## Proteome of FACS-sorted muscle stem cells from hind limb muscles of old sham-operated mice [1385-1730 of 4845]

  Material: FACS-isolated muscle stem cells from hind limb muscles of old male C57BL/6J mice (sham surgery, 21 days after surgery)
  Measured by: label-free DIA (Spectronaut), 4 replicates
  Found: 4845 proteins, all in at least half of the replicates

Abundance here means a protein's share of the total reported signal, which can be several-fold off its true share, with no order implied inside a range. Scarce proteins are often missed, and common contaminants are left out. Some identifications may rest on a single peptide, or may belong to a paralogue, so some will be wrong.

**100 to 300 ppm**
  Ahcyl1
  Ahdc1
  Aip
  Amph
  Ap2a1
  Ap2b1
  Apool
  Arglu1
  Arhgef7
  Arl3
  Atad3a
  Atp6v1a
  Baz1b
  Brd3
  Cap2
  Cast
  Ccar2
  Cdc37
  Cdc5l
  Cdkn1b
  Cds2
  Cdv3
  Chpt1
  Cndp2
  Cope
  Cops2
  Cotl1
  Crkl
  Cybc1
  Ddx19a
  Ddx46
  Ebf3
  Fam76a
  Farsa
  Fhl3
  Fis1
  Gabarapl1/Gabarap
  Gabpa
  Gart
  Gnaq
  Golga4
  Gypc
  Hexim1
  Hnrnpul1
  Iqgap2
  Kank2
  Kcnj8
  Lama5
  Lap3
  Lsm14a
  Map1s
  Map2k1
  Mat2a
  Mbp
  Mccc1
  Mcfd2
  Mrto4
  Msi2
  Mycbp
  Myo1d
  Nae1
  Ndufa9
  Ndufs6
  Nelfb
  Nmt1
  Npepps
  Nptn
  Nup62
  P4ha1
  Pacsin2
  Paics
  Pcyox1
  Pdpr
  Pfn2
  Pin4
  Pitpna
  Pls3
  Poglut1
  Poldip3
  Ppl
  Ppp1r12a
  Ppt1
  Praf2
  Prdx4
  Prmt1
  Pter
  Pycr2
  Pycr3
  Q91V76 Ester hydrolase C11orf54 homolog
  Rab4b
  Rab8b
  Rbbp7
  Reep5
  Rpl34
  Rsl1d1
  Sars1
  Scp2
  Sgcg
  Slc12a2
  Slc25a1
  Slc2a1
  Slc3a2
  Smarcb1
  Snx2
  Son
  Srp14
  Srsf9
  Stag1
  Stat3
  Stat5b
  Stk24
  Suclg2
  Sumo3
  Timm50
  Tm9sf2
  Tmem201
  Tnks1bp1
  Trap1
  Trappc11
  Trnt1
  Tsc22d1
  Ube3a
  Upf1
  Wasf2
  Xrcc6
  Ybx3
  Ykt6
  Zbtb4
  Zcchc8
  Znf207
  Znf22
  Znf326

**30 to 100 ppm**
  Acyp1
  Acyp2
  Add1
  Adsl
  Adss2
  Agk
  Ago1
  Aida
  Akr1b7
  Aldh7a1
  Alg5
  Ampd3
  Ap1m1
  Apoe
  Arhgap6
  Arhgef12
  Armc10
  Arrb1
  Atp6v1g1
  Bag3
  Bag5
  Bpnt1
  Btf3
  Cct7
  Cd2ap
  Cdc42ep4
  Chchd4
  Cherp
  Chmp1b1
  Cisd1
  Clta
  Cnp
  Cops3
  Cops6
  Cox7a2
  Cpt1a
  Cpt1b
  Cpt2
  Cryz
  Ctcf
  Ctnnb1
  Ctsc
  Cutc
  Ddx41
  Denr
  Dhrs1
  Dis3
  Dlg1
  Dock7
  Dpp3
  Eci2
  Egfr
  Eif3e
  Eif3l
  Eif4a2
  Eloc
  Eml1
  Eps15l1
  Eps8
  Etf1
  Faf2
  FAM120A
  Fcgrt
  Fkbp8
  Fxr1
  G6pdx
  Galm
  Ganc
  Gatad2b
  Gbp2
  Gnai3
  Gnb1
  Gnpda2
  Gorasp2
  Gps1
  Gspt1
  Gsr
  Gstk1
  Hdlbp
  Hexb
  Hnrnph2
  Ifi205b
  Ik
  Irf2bp2
  Itgb4
  Jam3
  Jsrp1
  Kars1
  Ktn1
  Lancl1
  Lgals9
  Lonp1
  Lrrc47
  Lsm7
  Luc7l
  M6pr
  Manf
  Marchf5
  Mcpt4
  Mgst1
  Mical1
  Mmut
  Mob2
  Mprip
  Mrtfb
  Mta1
  Mta2
  Mtap
  Mybpc2
  Mydgf
  Naa11
  Napg
  Naxd
  Ncam1
  Ncbp1
  Ncln
  Ndufb2
  Ndufb6
  Ndufs2
  Nemp1
  Nenf
  Nes
  Nfic
  Nhp2
  Nploc4
  Nsf
  Nsun2
  Nup133
  Ociad1
  Opa1
  Pakap
  Pdgfrb
  Pdhx
  Pepd
  Pfdn2
  Pfkm
  Pgm3
  Polr2c
  Ppp1r12b
  Pqbp1
  Prkar2b
  Prpf3
  Prpf4
  Psmc4
  Psmd2
  Psmd9
  Pten
  Ptgr1
  Pum3
  Pxn
  Rala
  Rbms2
  Rbmxl1
  Rheb
  Rhot1
  Rpa1
  Rpl29
  Rpl39
  Rprd1a
  Rps6ka5
  Sar1a
  Sec23ip
  Sf1
  Sf3a2
  Sfr1
  Sigmar1
  Sirt2
  Slc16a1
  Slc27a1
  Slc39a10
  Slc39a7
  Snrnp40
  Snrpc
  Snrpf
  Sntb1
  Snx5
  Srp68
  Stoml2
  Sugt1
  Supt16h
  Tanc2
  Tead1
  Tfrc
  Tia1
  Timm10
  Timm13
  Tmco1
  Tmem182
  Tns3
  Tra2a
  Trir
  Tsnax
  Tspan8
  Tsr2
  Ttc38
  Tuba1c
  Uap1l1
  Uba3
  Ube2k
  Ube2l3
  Ufc1
  Ufm1
  Uqcrq
  Usp7
  Vat1l
  Wbp11
  Wdr82
  Xdh
  Xrcc1
  Xrn2
  Zc3h18
  Zeb2
  Zfr
  Zmpste24